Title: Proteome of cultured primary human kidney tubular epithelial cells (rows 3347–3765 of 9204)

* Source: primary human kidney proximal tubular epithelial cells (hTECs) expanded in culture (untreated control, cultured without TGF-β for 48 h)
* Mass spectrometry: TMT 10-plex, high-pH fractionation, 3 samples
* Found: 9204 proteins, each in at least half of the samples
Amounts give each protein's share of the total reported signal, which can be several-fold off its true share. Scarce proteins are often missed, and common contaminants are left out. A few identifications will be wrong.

rank	symbol	protein	amount (ppm)
3347	C11orf68	UPF0696 protein C11orf68	59
3348	RPLP1	Large ribosomal subunit protein P1	59
3349	USP19	Ubiquitin carboxyl-terminal hydrolase 19	59
3350	MTMR2	Phosphatidylinositol-3,5-bisphosphate 3-phosphatase MTMR2	59
3351	TRIM5	Tripartite motif-containing protein 5	59
3352	ANP32E	Acidic leucine-rich nuclear phosphoprotein 32 family member E	59
3353	UTP11	Probable U3 small nucleolar RNA-associated protein 11	59
3354	TLR3	Toll-like receptor 3	59
3355	NDUFB5	NADH dehydrogenase [ubiquinone] 1 beta subcomplex subunit 5, mitochondrial	59
3356	EHD3	EH domain-containing protein 3	59
3357	IKBKB	Inhibitor of nuclear factor kappa-B kinase subunit beta	59
3358	INA	Alpha-internexin	59
3359	CMTR1	Cap-specific mRNA (nucleoside-2'-O-)-methyltransferase 1	59
3360	COMMD2	COMM domain-containing protein 2	59
3361	TSSC1	Protein TSSC1	59
3362	RAB9A	Ras-related protein Rab-9A	59
3363	MRTFB	Myocardin-related transcription factor B	59
3364	TMED4	Transmembrane emp24 domain-containing protein 4	59
3365	UBQLN4	Ubiquilin-4	58
3366	PDP1	[Pyruvate dehydrogenase [acetyl-transferring]]-phosphatase 1, mitochondrial	58
3367	BCS1L	Mitochondrial chaperone BCS1	58
3368	AKAP8	A-kinase anchor protein 8	58
3369	AARSD1	Alanyl-tRNA editing protein Aarsd1	58
3370	PPAN	Suppressor of SWI4 1 homolog	58
3371	PPP6R2	Serine/threonine-protein phosphatase 6 regulatory subunit 2	58
3372	TRAF2	TNF receptor-associated factor 2	58
3373	MRPS6	Small ribosomal subunit protein bS6m	58
3374	ALG2	Alpha-1,3/1,6-mannosyltransferase ALG2	58
3375	MRPL22	Large ribosomal subunit protein uL22m	58
3376	PET112	Glutamyl-tRNA(Gln) amidotransferase subunit B, mitochondrial	58
3377	ILKAP	Integrin-linked kinase-associated serine/threonine phosphatase 2C	58
3378	PEX3	Peroxisomal biogenesis factor 3	58
3379	UBE2Q1	Ubiquitin-conjugating enzyme E2 Q1	58
3380	AGTPBP1	Cytosolic carboxypeptidase 1	58
3381	C1GALT1	Glycoprotein-N-acetylgalactosamine 3-beta-galactosyltransferase 1	58
3382	ATRN	Attractin	58
3383	ASPSCR1	Tether containing UBX domain for GLUT4	58
3384	HSDL1	Inactive hydroxysteroid dehydrogenase-like protein 1	58
3385	FMR1	Fragile X messenger ribonucleoprotein 1	58
3386	NLE1	Notchless protein homolog 1	58
3387	ANKRD50	Ankyrin repeat domain-containing protein 50	58
3388	STRIP1	Striatin-interacting protein 1	58
3389	MOSPD2	Motile sperm domain-containing protein 2	58
3390	ABCB6	ATP-binding cassette sub-family B member 6	58
3391	C2CD5	C2 domain-containing protein 5	58
3392	ADI1	Acireductone dioxygenase	58
3393	DYNLRB1	Dynein light chain roadblock-type 1	58
3394	DCXR	L-xylulose reductase	58
3395	HLTF	Helicase-like transcription factor	58
3396	PITPNM1	Membrane-associated phosphatidylinositol transfer protein 1	58
3397	LTBP2	Latent-transforming growth factor beta-binding protein 2	58
3398	YAP1	Transcriptional coactivator YAP1	58
3399	UBE2V2	Ubiquitin-conjugating enzyme E2 variant 2	58
3400	CRELD1	Protein disulfide isomerase CRELD1	58
3401	RAF1	RAF proto-oncogene serine/threonine-protein kinase	57
3402	GCDH	Glutaryl-CoA dehydrogenase, mitochondrial	57
3403	AP4E1	AP-4 complex subunit epsilon-1	57
3404	NDUFA6	NADH dehydrogenase [ubiquinone] 1 alpha subcomplex subunit 6	57
3405	PURB	Transcriptional regulator protein Pur-beta	57
3406	BCAS2	Pre-mRNA-splicing factor SPF27	57
3407	MAPRE3	Microtubule-associated protein RP/EB family member 3	57
3408	ZNF629	Zinc finger protein 629	57
3409	CRKL	Crk-like protein	57
3410	TACC2	Transforming acidic coiled-coil-containing protein 2	57
3411	PPP4R2	Serine/threonine-protein phosphatase 4 regulatory subunit 2	57
3412	REEP3	Receptor expression-enhancing protein 3	57
3413	CHCHD6	MICOS complex subunit MIC25	57
3414	CAVIN2	Caveolae-associated protein 2	57
3415	NMNAT1	Nicotinamide/nicotinic acid mononucleotide adenylyltransferase 1	57
3416	RRAD	GTP-binding protein RAD	57
3417	LCLAT1	Lysocardiolipin acyltransferase 1	57
3418	RBSN	Rabenosyn-5	57
3419	CHM	Rab proteins geranylgeranyltransferase component A 1	57
3420	TNS2	Tensin-2	57
3421	NKTR	NK-tumor recognition protein	57
3422	ARMC8	Armadillo repeat-containing protein 8	57
3423	ARHGAP17	Rho GTPase-activating protein 17	57
3424	RASA2	Ras GTPase-activating protein 2	57
3425	ATP6V1G1	V-type proton ATPase subunit G 1	57
3426	ERBB2	Receptor tyrosine-protein kinase erbB-2	57
3427	HSBP1	Heat shock factor-binding protein 1	57
3428	TANGO6	Transport and Golgi organization protein 6 homolog	57
3429	MT-CO2	Cytochrome c oxidase subunit 2	57
3430	ARHGEF11	Rho guanine nucleotide exchange factor 11	57
3431	TOM1L1	TOM1-like protein 1	57
3432	RPAP1	RNA polymerase II-associated protein 1	57
3433	HABP4	Intracellular hyaluronan-binding protein 4	57
3434	SLC30A9	Proton-coupled zinc antiporter SLC30A9, mitochondrial	57
3435	FASTKD2	FAST kinase domain-containing protein 2, mitochondrial	57
3436	DDX52	Probable ATP-dependent RNA helicase DDX52	57
3437	PEX14	Peroxisomal membrane protein PEX14	57
3438	RBCK1	RanBP-type and C3HC4-type zinc finger-containing protein 1	57
3439	KRIT1	Krev interaction trapped protein 1	57
3440	ELMOD2	ELMO domain-containing protein 2	57
3441	FBXO22	F-box only protein 22	57
3442	CDC37L1	Hsp90 co-chaperone Cdc37-like 1	57
3443	ARID1B	AT-rich interactive domain-containing protein 1B	57
3444	OTUD6B	OTU domain containing 6B, isoform CRA_b	57
3445	COG6	Conserved oligomeric Golgi complex subunit 6	57
3446	CSTF2T	Cleavage stimulation factor subunit 2 tau variant	57
3447	NID2	Nidogen-2	57
3448	ADPGK	ADP-dependent glucokinase	57
3449	BRCC3	Lys-63-specific deubiquitinase BRCC36	57
3450	MAP7	Ensconsin	56
3451	OGFRL1	Opioid growth factor receptor-like protein 1	56
3452	NISCH	Nischarin	56
3453	TP53RK	EKC/KEOPS complex subunit TP53RK	56
3454	DENND5A	DENN domain-containing protein 5A	56
3455	MSI2	RNA-binding protein Musashi homolog 2	56
3456	STK38L	Serine/threonine-protein kinase 38-like	56
3457	SMN1	Survival motor neuron protein	56
3458	PPOX	Protoporphyrinogen oxidase	56
3459	DENND10	DENN domain-containing protein 10	56
3460	KIF1B	Kinesin-like protein KIF1B	56
3461	DHTKD1	2-oxoadipate dehydrogenase complex component E1	56
3462	TRIM26	Tripartite motif-containing protein 26	56
3463	SNRPB2	U2 small nuclear ribonucleoprotein B''	56
3464	MRPL19	Large ribosomal subunit protein bL19m	56
3465	ZFP36L1	mRNA decay activator protein ZFP36L1	56
3466	ISG15	Ubiquitin-like protein ISG15	56
3467	TEX2	Testis-expressed sequence 2 protein	56
3468	PFDN1	Prefoldin subunit 1	56
3469	ATP7A	Copper-transporting ATPase 1	56
3470	TRPM4	Transient receptor potential cation channel subfamily M member 4	56
3471	ATG5	Autophagy protein 5	56
3472	EMG1	Ribosomal RNA small subunit methyltransferase NEP1	56
3473	MORF4L1	Mortality factor 4-like protein 1	56
3474	COMMD7	COMM domain-containing protein 7	56
3475	COMMD3-BMI1	Protein COMMD3-BMI1	56
3476	MGAT1	Alpha-1,3-mannosyl-glycoprotein 2-beta-N-acetylglucosaminyltransferase	56
3477	EMC8	ER membrane protein complex subunit 8	56
3478	RNF31	E3 ubiquitin-protein ligase RNF31	56
3479	MFAP1	Microfibrillar-associated protein 1	56
3480	EDC3	Enhancer of mRNA-decapping protein 3	56
3481	SLC30A7	Zinc transporter 7	56
3482	OSBPL11	Oxysterol-binding protein-related protein 11	56
3483	TMEM109	Voltage-gated monoatomic cation channel TMEM109	56
3484	TOM1	Target of Myb1 membrane trafficking protein	56
3485	WDR5	WD repeat-containing protein 5	56
3486	SRSF5	Serine/arginine-rich splicing factor 5	56
3487	EVI5	Ecotropic viral integration site 5 protein homolog	56
3488	RHOC	Rho-related GTP-binding protein RhoC	56
3489	DDX3Y	ATP-dependent RNA helicase DDX3Y	56
3490	HMGB2	High mobility group protein B2	56
3491	NUP37	Nucleoporin Nup37	56
3492	DIP2A	Disco-interacting protein 2 homolog A	56
3493	EHMT1	Histone-lysine N-methyltransferase EHMT1	55
3494	MRPL44	Large ribosomal subunit protein mL44	55
3495	TRAM2	Translocating chain-associated membrane protein 2	55
3496	PFDN4	Prefoldin subunit 4	55
3497	DYRK1A	Dual specificity tyrosine-phosphorylation-regulated kinase 1A	55
3498	EFR3A	Protein EFR3 homolog A	55
3499	NCBP3	Nuclear cap-binding protein subunit 3	55
3500	GRK2	Beta-adrenergic receptor kinase 1	55
3501	SRSF10	Serine/arginine-rich splicing factor 10	55
3502	HDAC7	Histone deacetylase 7	55
3503	TAMM41	Phosphatidate cytidylyltransferase, mitochondrial	55
3504	SQLE	Squalene monooxygenase	55
3505	FBXL18	F-box/LRR-repeat protein 18	55
3506	MIEN1	Migration and invasion enhancer 1	55
3507	SYNJ1	Synaptojanin-1	55
3508	USE1	Vesicle transport protein USE1	55
3509	TASOR	Protein TASOR	55
3510	TUFT1	Tuftelin	55
3511	LRCH1	Leucine-rich repeat and calponin homology domain-containing protein 1	55
3512	RNF114	E3 ubiquitin-protein ligase RNF114	55
3513	CNPY3	Protein canopy homolog 3	55
3514	MRPL49	Large ribosomal subunit protein mL49	55
3515	FEN1	Flap endonuclease 1	55
3516	NRBP1	Nuclear receptor-binding protein	55
3517	VAMP8	Vesicle-associated membrane protein 8	55
3518	GSDMD	Gasdermin-D	55
3519	COMMD4	COMM domain-containing protein 4	55
3520	GATAD2B	Transcriptional repressor p66-beta	55
3521	PLXNB1	Plexin-B1	55
3522	F11R	Junctional adhesion molecule A	55
3523	SULT1C2	Sulfotransferase 1C2	55
3524	WDR59	GATOR2 complex protein WDR59	55
3525	RBPMS	RNA-binding protein with multiple splicing	55
3526	GMPPB	Mannose-1-phosphate guanylyltransferase catalytic subunit beta	55
3527	BMP1	Bone morphogenetic protein 1	55
3528	AIDA	Axin interactor, dorsalization-associated protein	55
3529	SREK1	Splicing regulatory glutamine/lysine-rich protein 1	55
3530	REXO4	RNA exonuclease 4	55
3531	ITGA4	Integrin alpha-4	55
3532	BNIP1	Vesicle transport protein SEC20	55
3533	SAMD4A	Protein Smaug homolog 1	55
3534	GNPNAT1	Glucosamine 6-phosphate N-acetyltransferase	55
3535	CD55	Complement decay-accelerating factor	55
3536	PKP2	Plakophilin-2	55
3537	INPP5K	Inositol polyphosphate 5-phosphatase K	55
3538	TACO1	Translational activator of cytochrome c oxidase 1	55
3539	NOP9	Nucleolar protein 9	54
3540	GTF3C4	General transcription factor 3C polypeptide 4	54
3541	SMARCD2	SWI/SNF-related matrix-associated actin-dependent regulator of chromatin subfamily D member 2	54
3542	BLTP3B	Bridge-like lipid transfer protein family member 3B	54
3543	HNMT	Histamine N-methyltransferase	54
3544	FERMT3	Fermitin family homolog 3	54
3545	BACH1	Transcription regulator protein BACH1	54
3546	STRBP	Spermatid perinuclear RNA-binding protein	54
3547	FAM83H	Protein FAM83H	54
3548	LANCL2	LanC-like protein 2	54
3549	DHODH	Dihydroorotate dehydrogenase (quinone), mitochondrial	54
3550	OPHN1	Oligophrenin-1	54
3551	CES2	Cocaine esterase	54
3552	IL4I1	L-amino-acid oxidase	54
3553	NCK2	Cytoplasmic protein NCK2	54
3554	MAPK9	Mitogen-activated protein kinase 9	54
3555	SLC26A2	Sulfate transporter	54
3556	TRIM32	E3 ubiquitin-protein ligase TRIM32	54
3557	RCL1	RNA 3'-terminal phosphate cyclase-like protein	54
3558	STX8	Syntaxin-8	54
3559	CHMP5	Charged multivesicular body protein 5	54
3560	RUFY3	Protein RUFY3	54
3561	AAMDC	Mth938 domain-containing protein	54
3562	IFT81	Intraflagellar transport protein 81 homolog	54
3563	FCHSD1	F-BAR and double SH3 domains protein 1	54
3564	FDFT1	Squalene synthase	54
3565	PHRF1	PHD and RING finger domain-containing protein 1	54
3566	TTC17	Tetratricopeptide repeat protein 17	54
3567	GALNS	N-acetylgalactosamine-6-sulfatase	54
3568	PNISR	Arginine/serine-rich protein PNISR	54
3569	SNX8	Sorting nexin-8	54
3570	UBE2R2	Ubiquitin-conjugating enzyme E2 R2	54
3571	ACSS3	Acyl-CoA synthetase short-chain family member 3, mitochondrial	53
3572	L3HYPDH	Trans-3-hydroxy-L-proline dehydratase	53
3573	RAPGEF2	Rap guanine nucleotide exchange factor 2	53
3574	PHIP	PH-interacting protein	53
3575	ERCC3	General transcription and DNA repair factor IIH helicase/translocase subunit XPB	53
3576	PRPF39	Pre-mRNA-processing factor 39	53
3577	KIF13A	Kinesin-like protein KIF13A	53
3578	FIP1L1	Pre-mRNA 3'-end-processing factor FIP1	53
3579	RPL7L1	Ribosomal protein uL30-like	53
3580	TTC28	Tetratricopeptide repeat protein 28	53
3581	DNAJC25	DnaJ homolog subfamily C member 25	53
3582	B4GALT7	Beta-1,4-galactosyltransferase 7	53
3583	DRAP1	Dr1-associated corepressor	53
3584	NDUFA2	NADH dehydrogenase [ubiquinone] 1 alpha subcomplex subunit 2	53
3585	MRPL43	Large ribosomal subunit protein mL43	53
3586	IPO8	Importin-8	53
3587	LIG4	DNA ligase 4	53
3588	PTDSS1	Phosphatidylserine synthase 1	53
3589	YEATS4	YEATS domain-containing protein 4	53
3590	APC	Adenomatous polyposis coli protein	53
3591	FIS1	Mitochondrial fission 1 protein	53
3592	OBSL1	Obscurin-like protein 1	53
3593	CHPF2	Chondroitin sulfate glucuronyltransferase	53
3594	TMSB4X	Thymosin beta-4	53
3595	UTP3	Something about silencing protein 10	53
3596	TRIM47	E3 ubiquitin-protein ligase TRIM47	53
3597	KCNMA1	Calcium-activated potassium channel subunit alpha-1	53
3598	MLH1	DNA mismatch repair protein Mlh1	53
3599	PLEKHG3	Pleckstrin homology domain-containing family G member 3	53
3600	ZHX2	Zinc fingers and homeoboxes protein 2	53
3601	IRF2BP1	Interferon regulatory factor 2-binding protein 1	53
3602	PTPN9	Tyrosine-protein phosphatase non-receptor type 9	53
3603	WDR13	WD repeat-containing protein 13	53
3604	BPHL	Serine hydrolase BPHL	53
3605	MTMR3	Phosphatidylinositol-3,5-bisphosphate 3-phosphatase MTMR3	52
3606	AFF4	AF4/FMR2 family member 4	52
3607	TTC4	Tetratricopeptide repeat protein 4	52
3608	DCAF13	DDB1- and CUL4-associated factor 13	52
3609	TNRC6B	Trinucleotide repeat-containing gene 6B protein	52
3610	VPS13B	Intermembrane lipid transfer protein VPS13B	52
3611	CLNS1A	Methylosome subunit pICln	52
3612	MRPS18A	Large ribosomal subunit protein mL66	52
3613	NCBP2	Nuclear cap-binding protein subunit 2	52
3614	COMMD10	COMM domain containing 10, isoform CRA_b	52
3615	MIDEAS	Mitotic deacetylase-associated SANT domain protein	52
3616	GHITM	Growth hormone-inducible transmembrane protein	52
3617	PPHLN1	Periphilin-1	52
3618	GPAA1	GPI-anchor transamidase component GPAA1	52
3619	CHID1	Chitinase domain-containing protein 1	52
3620	TMCO3	Transmembrane and coiled-coil domain-containing protein 3	52
3621	GPD1L	Glycerol-3-phosphate dehydrogenase 1-like protein	52
3622	ADAM12	Disintegrin and metalloproteinase domain-containing protein 12	52
3623	CXorf38	Uncharacterized protein CXorf38	52
3624	SDSL	Serine dehydratase-like	52
3625	ZMYM4	Zinc finger MYM-type protein 4	52
3626	PLEKHA2	Pleckstrin homology domain-containing family A member 2	52
3627	CDK12	Cyclin-dependent kinase 12	52
3628	TMED1	Transmembrane emp24 domain-containing protein 1	52
3629	SMURF2	E3 ubiquitin-protein ligase SMURF2	52
3630	COMMD1	COMM domain-containing protein 1	52
3631	MPZL1	Myelin protein zero-like protein 1	52
3632	UBA52	Ubiquitin-60S ribosomal protein L40	52
3633	PPP6R1	Serine/threonine-protein phosphatase 6 regulatory subunit 1	52
3634	QRSL1	Glutamyl-tRNA(Gln) amidotransferase subunit A, mitochondrial	52
3635	CROT	Peroxisomal carnitine O-octanoyltransferase	52
3636	MEST	Mesoderm-specific transcript homolog protein	52
3637	LZIC	Protein LZIC	52
3638	CCNT1	Cyclin-T1	52
3639	LRRC41	Leucine-rich repeat-containing protein 41	52
3640	PTGFRN	Prostaglandin F2 receptor negative regulator	52
3641	ARMC1	Armadillo repeat-containing protein 1	52
3642	DMD	Dystrophin	52
3643	ESF1	ESF1 homolog	52
3644	ASCC2	Activating signal cointegrator 1 complex subunit 2	52
3645	IREB2	Iron-responsive element-binding protein 2	52
3646	NEDD4	E3 ubiquitin-protein ligase NEDD4	52
3647	EPM2AIP1	EPM2A-interacting protein 1	52
3648	EP300	Histone acetyltransferase p300	52
3649	MRPL18	Large ribosomal subunit protein uL18m	52
3650	TRIM22	E3 ubiquitin-protein ligase TRIM22	52
3651	DSTYK	Dual serine/threonine and tyrosine protein kinase	52
3652	MRPL40	Large ribosomal subunit protein mL40	52
3653	OGFR	Opioid growth factor receptor	52
3654	GADD45GIP1	Large ribosomal subunit protein mL64	52
3655	RAB43	Ras-related protein Rab-43	52
3656	SUGP1	SURP and G-patch domain-containing protein 1	51
3657	DAGLB	Diacylglycerol lipase-beta	51
3658	RFC5	Replication factor C subunit 5	51
3659	EMC10	ER membrane protein complex subunit 10	51
3660	ENSA	Alpha-endosulfine	51
3661	TOR1A	Torsin-1A	51
3662	PAAF1	Proteasomal ATPase-associated factor 1	51
3663	MTPAP	Poly(A) RNA polymerase, mitochondrial	51
3664	ANKRD13A	Ankyrin repeat domain-containing protein 13A	51
3665	ECI2	Enoyl-CoA delta isomerase 2	51
3666	RPF1	Ribosome production factor 1	51
3667	MAP1LC3B	Microtubule-associated protein 1 light chain 3 beta	51
3668	MAVS	Mitochondrial antiviral-signaling protein	51
3669	CWC15	Spliceosome-associated protein CWC15 homolog	51
3670	DCTN5	Dynactin subunit 5	51
3671	USP36	Ubiquitin carboxyl-terminal hydrolase 36	51
3672	SLC2A3	Solute carrier family 2, facilitated glucose transporter member 3	51
3673	ALDH5A1	Succinate-semialdehyde dehydrogenase, mitochondrial	51
3674	TRAPPC4	Trafficking protein particle complex subunit 4	51
3675	MRRF	Ribosome-recycling factor, mitochondrial	51
3676	THG1L	Probable tRNA(His) guanylyltransferase	51
3677	PPM1F	Protein phosphatase 1F	51
3678	PI4KB	Phosphatidylinositol 4-kinase beta	51
3679	CTBP2	C-terminal-binding protein 2	51
3680	CDC123	Translation initiation factor eIF2 assembly protein	51
3681	NAGA	Alpha-N-acetylgalactosaminidase	51
3682	CAV2	Caveolin-2	51
3683	FBXO38	F-box only protein 38	51
3684	HELZ	Probable helicase with zinc finger domain	51
3685	ZMYM2	Zinc finger MYM-type protein 2	51
3686	BGN	Biglycan	51
3687	COMMD8	COMM domain-containing protein 8	51
3688	RFC4	Replication factor C subunit 4	51
3689	QPCTL	Glutaminyl-peptide cyclotransferase-like protein	51
3690	CARHSP1	Calcium-regulated heat-stable protein 1	51
3691	LZTFL1	Leucine zipper transcription factor-like protein 1	51
3692	ABTB3	Ankyrin repeat- and BTB/POZ domain-containing protein 3	50
3693	ATR	Serine/threonine-protein kinase ATR	50
3694	LRRC57	Leucine-rich repeat-containing protein 57	50
3695	DDRGK1	DDRGK domain-containing protein 1	50
3696	AP1S1	AP-1 complex subunit sigma-1A	50
3697	COX6C	Cytochrome c oxidase subunit 6C	50
3698	FASTKD5	FAST kinase domain-containing protein 5, mitochondrial	50
3699	INPP5F	Phosphatidylinositide phosphatase SAC2	50
3700	GLTP	Glycolipid transfer protein	50
3701	TIMM13	Mitochondrial import inner membrane translocase subunit Tim13	50
3702	RHOT1	Mitochondrial Rho GTPase 1	50
3703	NADSYN1	Glutamine-dependent NAD(+) synthetase	50
3704	ZSWIM8	Zinc finger SWIM domain-containing protein 8	50
3705	ZNF687	Zinc finger protein 687	50
3706	CNOT4	CCR4-NOT transcription complex subunit 4	50
3707	DAAM1	Disheveled-associated activator of morphogenesis 1	50
3708	SMAD5	Mothers against decapentaplegic homolog 5	50
3709	TMOD2	Tropomodulin-2	50
3710	PPP4C	Serine/threonine-protein phosphatase 4 catalytic subunit	50
3711	CRYL1	Lambda-crystallin homolog	50
3712	EIF1	Eukaryotic translation initiation factor 1	50
3713	TNIP1	TNFAIP3-interacting protein 1	50
3714	RWDD1	RWD domain-containing protein 1	50
3715	MRPS25	Small ribosomal subunit protein mS25	50
3716	TMLHE	Trimethyllysine dioxygenase, mitochondrial	50
3717	BAZ1A	Bromodomain adjacent to zinc finger domain protein 1A	50
3718	ZMAT2	Zinc finger matrin-type protein 2	50
3719	CCDC9	Coiled-coil domain-containing protein 9	50
3720	NME7	Nucleoside diphosphate kinase homolog 7	50
3721	MRPL13	Large ribosomal subunit protein uL13m	50
3722	IAH1	Isoamyl acetate-hydrolyzing esterase 1 homolog	50
3723	YIF1A	Protein YIF1A	50
3724	CCDC25	Coiled-coil domain-containing protein 25	50
3725	DDX56	Probable ATP-dependent RNA helicase DDX56	50
3726	TMA7	Translation machinery-associated protein 7	50
3727	PTPRM	Receptor-type tyrosine-protein phosphatase mu	50
3728	EXD2	Exonuclease 3'-5' domain-containing protein 2	50
3729	EHMT2	Histone-lysine N-methyltransferase EHMT2	50
3730	HACD3	Very-long-chain (3R)-3-hydroxyacyl-CoA dehydratase 3	50
3731	MAST4	Microtubule-associated serine/threonine-protein kinase 4	50
3732	AKAP17A	A-kinase anchor protein 17A	50
3733	NUP35	Nucleoporin NUP35	50
3734	NFX1	Transcriptional repressor NF-X1	50
3735	TMED5	Transmembrane emp24 domain-containing protein 5	50
3736	RASAL1	RasGAP-activating-like protein 1	50
3737	COPS7B	COP9 signalosome complex subunit 7b	50
3738	GJA9-MYCBP	Protein GJA9-MYCBP	50
3739	RNGTT	mRNA-capping enzyme	50
3740	EGLN1	Egl nine homolog 1	49
3741	LSM14B	Protein LSM14 homolog B	49
3742	PLA2G4A	Cytosolic phospholipase A2	49
3743	MRPS11	Small ribosomal subunit protein uS11m	49
3744	DIMT1	Dimethyladenosine transferase	49
3745	DNAJC1	DnaJ homolog subfamily C member 1	49
3746	SNX17	Sorting nexin-17	49
3747	APOOL	MICOS complex subunit MIC27	49
3748	WDR70	WD repeat-containing protein 70	49
3749	TMEM192	Transmembrane protein 192	49
3750	MED1	Mediator of RNA polymerase II transcription subunit 1	49
3751	AFG2B	ATPase family gene 2 protein homolog B	49
3752	C17orf49	Chromatin complexes subunit BAP18	49
3753	IFT74	Intraflagellar transport protein 74 homolog	49
3754	KANK1	KN motif and ankyrin repeat domain-containing protein 1	49
3755	RER1	Protein RER1	49
3756	NCAPD2	Condensin complex subunit 1	49
3757	ARMH3	Armadillo-like helical domain-containing protein 3	49
3758	USP16	Ubiquitin carboxyl-terminal hydrolase 16	49
3759	RIPK2	Receptor-interacting serine/threonine-protein kinase 2	49
3760	CYB5A	Cytochrome b5	49
3761	EMC3	ER membrane protein complex subunit 3	49
3762	DPP8	Dipeptidyl peptidase 8	49
3763	TMBIM1	Protein lifeguard 3	49
3764	MAIP1	m-AAA protease-interacting protein 1, mitochondrial	49
3765	CRELD2	Protein disulfide isomerase CRELD2	49